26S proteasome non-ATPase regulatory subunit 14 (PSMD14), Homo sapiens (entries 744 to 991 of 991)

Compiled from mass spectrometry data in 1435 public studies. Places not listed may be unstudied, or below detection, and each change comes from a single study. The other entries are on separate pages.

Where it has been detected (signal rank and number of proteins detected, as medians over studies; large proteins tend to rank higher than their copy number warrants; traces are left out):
• HCA2 fibroblasts [rank 1200 of 2000 (1 study)]
• carotid artery [rank 1200 of 2200 (1 study)]
• kidney [rank 1600 of 3900 (5 studies, 1300 to 1800)]
• iPSC-derived cortical neurons [rank 1900 of 5500 (2 studies, 1200 to 2700)]
• colon mucosa [rank 1600 of 3700 (4 studies, 1000 to 2000)]
• ovarian clear cell carcinoma cells [rank 2100 of 6100 (1 study)]
• sputum [rank 1100 of 1800 (1 study)]
• PC-3 and PC-3M cells [rank 1400 of 2600 (1 study)]
• placenta [rank 1100 of 1600 (3 studies, 690 to 1200)]
• cerebellum [rank 1600 of 3500 (4 studies, 1000 to 1700)]
• amnion [rank 1200 of 2100 (1 study)]
• skeletal muscle fibers [rank 1300 of 2300 (2 studies, 1000 to 1600)]
• lung [rank 1600 of 3400 (9 studies, middle half 950 to 1700)]
• epithelium overlying fibroblastic foci [rank 1400 of 2500 (1 study)]
• lymphoblastoid cells [rank 1600 of 3600 (2 studies, 1300 to 2000)]
• sonicate fluid [rank 1400 of 2700 (1 study)]
• adrenal medulla [rank 1300 of 2400 (1 study)]
• RERF-LC-KJ cells [rank 1600 of 3300 (1 study)]
• breast cell lines [rank 1300 of 2300 (1 study)]
• pluripotent stem cell-derived neurons [rank 1800 of 4100 (1 study)]
• bile [rank 1300 of 2000 (2 studies, 1200 to 1300)]
• pancreatic tumor stroma [rank 1200 of 1900 (1 study)]
• kidney tubulointerstitium [rank 2300 of 6800 (1 study)]
• lung microvascular endothelial cells [rank 1900 of 4600 (1 study)]
• RH36 cells [rank 1800 of 4300 (1 study)]
• small airway [rank 1500 of 2600 (1 study)]
• pancreatic islets [rank 1900 of 4700 (3 studies, 920 to 2800)]
• podocytes [rank 1500 of 2700 (2 studies, 980 to 2000)]
• nasal mucosa [rank 1800 of 4000 (1 study)]
• type 2 skeletal muscle fibers [rank 1300 of 1900 (1 study)]
• occipital artery [rank 1900 of 4200 (1 study)]
• colon submucosa/wall [rank 1600 of 3000 (1 study)]
• hCMEC/D3 cells [rank 2200 of 5500 (2 studies, 2100 to 2300)]
• PANC-1 and stellate cell co-culture [rank 1400 of 2200 (1 study)]
• bone marrow [rank 1300 of 1900 (1 study)]
• bronchoalveolar lavage fluid [rank 1700 of 3200 (2 studies, 980 to 2400)]
• AC16 cells (Homo sapiens with Severe acute respiratory syndrome coronavirus 2) [rank 2000 of 4400 (1 study)]
• HMC3 cells [rank 2700 of 8100 (2 studies, 940 to 4400)]
• CHP-212 cells [rank 1300 of 1900 (1 study)]
• triple-negative breast cancer cells [rank 1500 of 2300 (1 study)]
• diffuse intrinsic pontine glioma cells [rank 1600 of 2600 (1 study)]
• macrophages [rank 1800 of 3600 (2 studies, 1300 to 2300)]
• T2 cells [rank 2100 of 4700 (1 study)]
• PL45 cells [rank 1500 of 2500 (1 study)]
• Tig120 fibroblasts [rank 1800 of 3500 (1 study)]
• trigeminal ganglion [rank 1500 of 2300 (1 study)]
• premotor cortex [rank 1900 of 3700 (1 study)]
• oral squamous cell carcinoma [rank 2100 of 4600 (1 study)]
• hippocampus [rank 2000 of 4100 (2 studies, 1900 to 2200)]
• peripheral blood mononuclear cells [rank 2400 of 5900 (5 studies, 1100 to 2700)]
• pancreatic stroma [rank 2300 of 5300 (1 study)]
• HFE145 cells [rank 1600 of 2400 (1 study)]
• femoral artery [rank 1900 of 3600 (1 study)]
• white matter [rank 1900 of 3600 (3 studies, 140 to 2200)]
• thyroid [rank 1500 of 2200 (1 study)]
• ileum [rank 2000 of 3500 (1 study)]
• brown adipocytes [rank 1800 of 3100 (1 study)]
• kidney tubules [rank 2400 of 5000 (1 study)]
• uterine fluid [rank 1600 of 2400 (1 study)]
• olfactory bulb [rank 1800 of 2700 (1 study)]
• MKN45 cells [rank 1700 of 2400 (1 study)]
• substantia nigra [rank 2400 of 5000 (2 studies, 1800 to 3000)]
• motor cortex [rank 2000 of 3000 (1 study)]
• soleus muscle [rank 2500 of 4700 (2 studies, 2300 to 2600)]
• OV231 cells [rank 3100 of 7200 (1 study)]
• stem cell-derived cerebral organoids [rank 2800 of 5600 (1 study)]
• VL-17A cells [rank 3000 of 6100 (1 study)]
• muscle-tendon tissue [rank 2100 of 3000 (1 study)]
• D283 Med cells [rank 3800 of 9600 (1 study)]
• PEO1 cells [rank 3100 of 6300 (1 study)]
• MD55A3 cells [rank 3600 of 7700 (1 study)]
• HEK293A cells [rank 2800 of 4400 (1 study)]
• entorhinal cortex [rank 3100 of 4800 (1 study)]
• thoracic aorta [rank 3900 of 6800 (1 study)]
• metastatic pancreatic ductal adenocarcinoma tumor [rank 4100 of 7000 (1 study)]
• K029A cells [rank 4000 of 6600 (1 study)]

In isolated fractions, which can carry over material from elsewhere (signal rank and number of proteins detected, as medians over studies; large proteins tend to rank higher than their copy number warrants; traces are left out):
• SH-SY5Y cells, extracellular neuromelanin-like granules [rank 180 of 1900 (1 study)]
• foreskin fibroblasts, nucleus [rank 310 of 4500 (1 study)]
• retina, lysis buffer extract [rank 360 of 4400 (1 study)]
• HEK293F cells, cytoplasm [rank 420 of 5700 (1 study)]
• IMR-90 cells, soluble fraction [rank 470 of 7100 (1 study)]
• endothelial cells, extracellular vesicles [rank 190 of 1100 (1 study)]
• KE-37 cells, centrosomes [rank 320 of 3000 (1 study)]
• melanoma cells, 40S ribosomal subunits [rank 130 of 460 (1 study)]
• virions (Zaire ebolavirus with Homo sapiens) [rank 340 of 3300 (1 study)]
• engineered vascular tissue, ECM-enriched extract (guanidine) [rank 560 of 7800 (1 study)]
• LNCaP cells, extracellular vesicles [rank 400 of 3800 (1 study)]
• red blood cells, membranes [rank 220 of 1100 (1 study)]
• vascular smooth muscle cells, extracellular vesicles [rank 440 of 3900 (1 study)]
• fibroblasts, cytosol [rank 550 of 6100 (1 study)]
• Expi293F cells, extracellular vesicles [rank 380 of 2900 (1 study)]
• fibroblasts, cytosol (Homo sapiens with Murine respirovirus) [rank 560 of 5900 (1 study)]
• foreskin fibroblasts, cytoplasm [rank 560 of 5900 (1 study)]
• MT-2 cells, culture medium (Homo sapiens with human T-lymphotropic virus 1) [rank 220 of 830 (1 study)]
• P493-6 cells, membranes [rank 400 of 2700 (1 study)]
• HEK293F cells, cytosol [rank 420 of 2900 (1 study)]
• A549 cells, early endosomes (Homo sapiens with Influenza A virus) [rank 690 of 7400 (1 study)]
• breast cancer bone metastatic cells, Dact1 condensates [rank 260 of 1100 (1 study)]
• MDA-MB-231 cells, cytosol [rank 520 of 4200 (1 study)]
• H1299 cells, nuclear inclusions [rank 480 of 3300 (1 study)]
• MM.1S cells, cell surface [rank 460 of 2900 (1 study)]
• engineered vascular tissue, soluble extract [rank 770 of 8100 (1 study)]
• MDS-L cells, nucleus [rank 420 of 2400 (1 study)]
• MIA PaCa-2 cells, membranes [rank 420 of 2300 (1 study)]
• HEK293T cells, REEP5-positive ER membrane vesicles [rank 540 of 3700 (1 study)]
• A549 cells, late endosomes (Homo sapiens with Influenza A virus) [rank 760 of 7200 (1 study)]
• BLaER1 cells, chromatin [rank 620 of 4800 (1 study)]
• MIHA cells, extracellular vesicles [rank 380 of 1800 (1 study)]
• AGS cells, extracellular vesicles (Homo sapiens with Helicobacter pylori) [rank 380 of 1600 (1 study)]
• breast adipose tissue, extracellular vesicles [rank 450 of 2300 (1 study)]
• HEK293 cells, cytosol [rank 560 of 3500 (1 study)]
• MCF-7 cells, extracellular vesicles [rank 470 of 2400 (2 studies, 310 to 620)]
• IMR-90 cells, insoluble fraction [rank 830 of 7300 (1 study)]
• breast fibroblasts, extracellular vesicles [rank 340 of 1100 (1 study)]
• MDA-MB-231 cells, culture medium [rank 560 of 3000 (1 study)]
• DiFi cells, extracellular nanoparticles [rank 370 of 1300 (1 study)]
• 16HBE14o- cells, microvesicles [rank 650 of 3800 (1 study)]
• iPSC-derived cortical neurons, insoluble fraction [rank 600 of 3200 (1 study)]
• Huh7 cells, cytoplasm [rank 800 of 5700 (1 study)]
• HEK293T cells, microsomes [rank 860 of 6400 (1 study)]
• ASC52telo cells, extracellular vesicles [rank 660 of 3700 (1 study)]
• SW480 cells, extracellular vesicles [rank 490 of 2000 (1 study)]
• BEAS-2B cells, cytoplasm [rank 680 of 3800 (1 study)]
• AGS cells, extracellular vesicles [rank 420 of 1400 (1 study)]
• AMO-1 cells, cell surface [rank 610 of 3000 (2 studies, 540 to 690)]
• MDA-MB-231 cells, extracellular vesicles [rank 510 of 2000 (1 study)]
• virions (Human betaherpesvirus 5 with Homo sapiens) [rank 540 of 2300 (2 studies, 470 to 600)]
• pancreatic cancer cell lines, culture medium [rank 720 of 4100 (1 study)]
• HIPEC cells, extracellular vesicles (Homo sapiens with Human betaherpesvirus 5) [rank 540 of 2300 (1 study)]
• fetal cortex cerebroids, soluble ECM fraction [rank 600 of 2800 (1 study)]
• HEK293T cells, extracellular vesicles [rank 530 of 2100 (2 studies, 500 to 560)]
• brain microvascular endothelial cells, extracellular vesicles [rank 570 of 2200 (2 studies, 450 to 690)]
• AC16 cells, extracellular vesicles [rank 540 of 2000 (1 study)]
• colorectal cancer cell lines, culture medium [rank 780 of 4100 (1 study)]
• umbilical vein endothelial cells, mitochondria [rank 660 of 2900 (1 study)]
• HEK293 cells, polysome fractions 9-10 [rank 660 of 2900 (1 study)]
• HEK293F cells, nucleus [rank 900 of 5100 (1 study)]
• THP-1 cells, culture medium [rank 560 of 2000 (1 study)]
• HEK293T cells, FUS droplets [rank 620 of 2400 (1 study)]
• MDA-MB-231 cells, nucleus [rank 870 of 4600 (1 study)]
• KG-1a cells, SMA-resistant membranes [rank 660 of 2700 (1 study)]
• Jurkat cells, extracellular vesicles [rank 710 of 3100 (2 studies, 420 to 1000)]
• U2OS cells, nucleus [rank 720 of 3100 (1 study)]
• HCT116 cells, nucleus [rank 770 of 3500 (1 study)]
• nasal epithelial cells, mucus [rank 830 of 4000 (1 study)]
• NGP cells, plasma membrane [rank 980 of 5500 (1 study)]
• HIPEC cells, extracellular vesicles [rank 630 of 2200 (1 study)]
• lung cancer cell lines, culture medium [rank 870 of 4100 (1 study)]
• bronchial epithelial cells, mucus [rank 850 of 4000 (1 study)]
• naive pluripotent stem cells, chromatin [rank 1000 of 5600 (1 study)]
• HEK293 cells, soluble fraction [rank 880 of 4200 (1 study)]
• cancer-associated fibroblasts, culture medium [rank 920 of 4100 (1 study)]
• K562 cells, NP-40-soluble fraction [rank 1100 of 5400 (1 study)]
• PC-3 cells, extracellular vesicles [rank 870 of 3600 (1 study)]
• HCT116 cells, culture medium [rank 720 of 2500 (1 study)]
• HCT116 cells, cytoplasm [rank 810 of 3000 (2 studies)]
• 16HBE14o- cells, microvesicles (Homo sapiens with Mycobacteroides abscessus) [rank 1000 of 4500 (1 study)]
• KM12L4a cells, culture medium [rank 800 of 2700 (1 study)]
• fetal cortex cerebroids, cellular CHAPS-soluble fraction [rank 800 of 2700 (1 study)]
• neuroblastoma xenograft, plasma membrane [rank 1000 of 4400 (1 study)]
• iPSC-derived cardiac fibroblast matrix, decellularized extracellular matrix [rank 1300 of 5700 (1 study)]
• SU-DHL-5 cells, chromatin [rank 970 of 3400 (1 study)]
• spinal cord, synaptoneurosomes [rank 1300 of 5500 (1 study)]
• fibroblasts, nucleus (Homo sapiens with Murine respirovirus) [rank 1400 of 6600 (1 study)]
• fibroblasts, nucleus [rank 1400 of 6600 (1 study)]
• liver, microsomes [rank 1100 of 3800 (1 study)]
• fibroblasts, organelles [rank 1600 of 6700 (1 study)]
• fibroblasts, organelles (Homo sapiens with Murine respirovirus) [rank 1600 of 6700 (1 study)]
• HBEC34-KT cells, culture medium [rank 1500 of 5000 (1 study)]
• SW480 cells, culture medium [rank 1500 of 5100 (1 study)]
• LS1034 cells, culture medium [rank 1600 of 5700 (1 study)]
• metastatic melanoma tissue, extracellular vesicles [rank 1700 of 6000 (1 study)]
• cerebral cortex, microvessels [rank 1800 of 6100 (1 study)]

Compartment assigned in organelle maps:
• proteasome [U2OS cells, Flp-In 293 cells, HEK293 cells, iPSC-CMs, CFBE41o- cells, A549 cells]

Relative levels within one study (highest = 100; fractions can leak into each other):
• HBMEC/ciB cells plasma membrane 100, HBMEC/ciB cells crude membranes 89, hCMEC/D3 cells plasma membrane 51, hCMEC/D3 cells crude membranes 48
• OCI-AML5 cells 100, U-937 cells 94, Kasumi-1 cells 81, HL-60 cells 80, down to OCI-AML3 cells 50
• SU.86.86 cells 100, KYSE-270 cells 80, TT cells 68, COR-L24 cells 48
• fractions of trophectoderm stem cells: whole 100, extracellular vesicles 50, nanovesicles 15
• adipocytes 100, white adipose tissue 53, stromal vascular fraction 39
• SW1990 cells 100, AsPC-1 cells 94, Panc 10.05 cells 81, PANC-1 cells 63, down to MIA PaCa-2 cells 35
• GIN31 cells 100, GIN8 cells 57, astrocytes 48, GIN28 cells 37
• SK-OV-3 cells 100, JHOC-5 cells 92, A2780 cells 83, ES-2 cells 81, down to KURAMOCHI cells 48
• fractions of neural stem cells: cytosol 100, whole 79, nucleus 27
• fractions of HEK293T cells: REEP5-positive ER membrane vesicles 100, microsomes 68, whole 38
• fractions of HEK293T cells: microsomes 100, SEC61b-positive ER membrane vesicles 69, whole 52
• fractions of MDA-MB-231 cells: small extracellular vesicles 100, blebbisomes 47, motile vesicles 37, large extracellular vesicles 32

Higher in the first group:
• human 22Rv1 prostate cancer cells; PeS-9 (4 µM, 48 h) vs DMSO vehicle: 2.5-fold (n=3)
• human A1847 ovarian cancer cells; thalidomide-degrader-resistant vs parental: 1.5-fold (n=4)
• human Calu-3 cells; SARS-CoV-2 infection (24 h) vs mock: 1.4-fold (n=3)
• extracellular vesicles isolated from the interstitium of human colon tissue; colon tumour vs non-tumour mucosa: 1.8-fold (n=10)
• 10-week cortical organoids differentiated from human induced pluripotent stem cells vs human induced pluripotent stem cells (UCLiOO017-A-1 line); cortical organoids (BrainPhys medium) vs undifferentiated iPSCs: 3.1-fold (n=3)
• crude chromatin fraction of human HEK293 cells; heat shock vs control: 3.4-fold (n=3)
• urea-soluble insoluble fraction of human HEK293 cells transfected with huntingtin exon 1 constructs; Httex1 72Q vs Httex1 16Q: 4-fold (n=3)
• urea-soluble insoluble fraction of human HEK293 cells transfected with huntingtin exon 1 constructs; Httex1 72Q-GFP vs GFP alone: 12-fold (n=3)
• human HEK293T cells; cysteine-free medium vs complete medium (24 h): 1.5-fold (n=4)
• human HEK293T cells; MG132 vs DMSO in cysteine-free medium: 2.6-fold (n=4)
• human HEK293T cells; MLN4924 vs DMSO in cysteine-free medium: 1.7-fold (n=4)
• polysomes isolated from human Huh7 cells; poliovirus (4 h) vs mock: quantified only in Polio 4 h (n=3)
• human K029A melanoma cells; chronic BRAF-inhibitor resistant vs parental, both DMSO-treated: 1.4-fold (n=3)
• immortalized human KM155C25 skeletal muscle satellite cells; differentiation day 4 (96 h) vs proliferating myoblasts (day -1): 1.4-fold (n=3)
• RIPA-insoluble protein fraction of human liver tissue; severe alcohol-related hepatitis vs alcohol-related cirrhosis: 1.9-fold (n=11)
• human MDA-MB-435 cells; CPYPP (10 µM, 24 h) vs untreated: 2.4-fold (n=2)
• single human PC3 prostate cancer cells; cisplatin-induced drug-resistant cells vs parental: 9.4-fold (n=72)
• human THP-1 cells; Semliki Forest virus infection vs mock: 1.6-fold (n=4)
• chromatin fraction of human U2OS ARH3 knockout cells; olaparib vs DMSO, both ARH3 knockout with 90 min H2O2: 1.9-fold (n=4)
• chromatin fraction of human U2OS cells; H2O2 (60 min) vs untreated: 1.5-fold (n=4)
• urothelial bladder cancer tissue from patients; stage T1 grade 2-3 vs stage Ta grade 1 tumours: 2-fold (n=6)
• urothelial bladder cancer tissue from patients; stage T2-T3 grade 3 vs stage Ta grade 1 tumours: 1.9-fold (n=6)

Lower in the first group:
• brain tissue from human donors; c9+FTLD-TDP vs healthy control: 1.6-fold (n=10)
• microdissected parenchymal regions of pancreas from pancreatic ductal adenocarcinoma patients; neoplastic parenchyma vs histologically healthy acinar parenchyma: 1.7-fold (n=9)
• frontal cortex tissue homogenates from human donors; cerebral amyloid angiopathy vs non-demented controls (Braak 0-3): 1.6-fold (n=5)
• H9 human embryonic stem cells differentiating into induced neurons by NGN2 induction; day 1 vs day 0 of neuronal differentiation: 1.3-fold (n=2)
• H9 human embryonic stem cells differentiating into induced neurons by NGN2 induction; day 2 vs day 0 of neuronal differentiation: 1.5-fold (n=2)
• H9 human embryonic stem cells differentiating into induced neurons by NGN2 induction; day 4 vs day 0 of neuronal differentiation: 1.6-fold (n=2)
• H9 human embryonic stem cells differentiating into induced neurons by NGN2 induction; day 6 vs day 0 of neuronal differentiation: 1.6-fold (n=2); this study has 3 more such comparisons
• human induced pluripotent stem cells 201B7 vs human dermal fibroblasts HDF1388 in culture; iPSC 201B7 vs parental dermal fibroblasts: 1.6-fold (n=3)
• human Ff-I01 iPSCs differentiated into hepatocyte-like cells in 2D culture; day 11 of differentiation vs day 0 iPSCs: 1.4-fold (n=3)
• human Ff-I01 iPSCs differentiated into hepatocyte-like cells in 2D culture; day 13 of differentiation vs day 0 iPSCs: 1.6-fold (n=3)
• human Ff-I01 iPSCs differentiated into hepatocyte-like cells in 2D culture; day 17 of differentiation vs day 0 iPSCs: 1.7-fold (n=2)
• left ventricular myocardial tissue of human adults; aortic valve stenosis vs mitral valve regurgitation: 1.6-fold (n=17)
• human MCF-7 breast cancer cells FACS-sorted from 3D spheroids; co-culture with neural progenitor cells vs spheroids alone: 1.3-fold (n=4)
• formalin-fixed paraffin-embedded testis biopsies from men with azoospermia; Sertoli cell only syndrome vs obstructive azoospermia with normal spermatogenesis: 1.7-fold (n=9)
• culture supernatant of human THP-1 cells; TNF plus cycloheximide (24 h) vs before treatment: 2-fold (n=4)
• tissue-engineered human veins; reconditioning with whole blood vs decellularized: 1.5-fold (n=15)

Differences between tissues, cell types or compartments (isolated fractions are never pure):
• Homo sapiens; primary adipocytes vs stromal vascular fraction: 2.2-fold higher (n=7)
• Homo sapiens cardiac progenitor cells extracellular vesicles; P1 subpopulation vs unfractionated bulk sEVs: 1.7-fold lower (n=4)
• Homo sapiens CD4+ T cells; nucleus vs cytosol, resting cells: 2.4-fold lower (n=3)
• Homo sapiens CD4+ T cells; membrane/organelle fraction vs cytosol, resting cells: 1.9-fold lower (n=3)
• Homo sapiens cultured cells; nucleus vs cytoplasm in mock-infected cells: 4.3-fold lower (n=4)
• conditioned medium of human DiFi colorectal cancer cells; supermeres vs extracellular vesicle pellet, 2D culture: quantified only in EV pellet 2D (n=3)
• conditioned medium of human DiFi colorectal cancer cells; supermeres vs extracellular vesicle pellet, 3D culture: quantified only in EV pellet 3D (n=3)
• Homo sapiens foreskin fibroblasts; nuclear vs cytoplasmic fraction, mock-infected: 2.5-fold higher (n=3)
• Homo sapiens plasma membrane; HBMEC/ciB vs hCMEC/D3 plasma membrane: 2-fold higher (n=3)
• Homo sapiens HEK293F cells; nuclear fraction vs cytoplasmic fraction: 2.1-fold lower (n=4)
• human HEK293T cells expressing cleavable epitope-tagged REEP5; microsomes vs cell lysate: 1.7-fold higher (n=3)
• human HEK293T cells expressing cleavable epitope-tagged SEC61b; microsomes vs cell lysate: 1.8-fold higher (n=3)
• extracellular vesicles from human MDA-MB-231 breast cancer cells; MoVes vs small EVs: 2.6-fold lower (n=3)
• human neural stem cells; nucleus vs whole cell input: 2.9-fold lower (n=4)
• human neural stem cells; nucleus vs cytosol: 3.7-fold lower (n=4)
• Homo sapiens; PC3 vs 22RV1 cells, both vehicle controls in full medium: 2.7-fold higher (n=2)
• Homo sapiens; skull vs pelvis: 1.8-fold higher (n=15)
• human SW480 colorectal cancer cells; small extracellular vesicles vs cell lysate: 3-fold lower (n=3)
• human SW480 colorectal cancer cells; large extracellular vesicles vs cell lysate: 2-fold lower (n=3)
• human SW620 colorectal cancer cells; large extracellular vesicles vs cell lysate: 4.8-fold lower (n=3)
• Homo sapiens trophectoderm stem cells; extruded nanovesicles vs whole cell lysate: 7.2-fold lower (n=5)
• Homo sapiens trophectoderm stem cells; extracellular vesicles vs whole cell lysate: 1.8-fold lower (n=6)
• Homo sapiens; visceral vs subcutaneous adipose tissue: 1.7-fold lower (n=32)

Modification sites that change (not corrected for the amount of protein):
• Y32 tyrosine phosphorylation (O00487): human HBL1 B-cell lymphoma cells; CSK inhibitor (15 min) vs DMSO: 1.8-fold lower (n=3)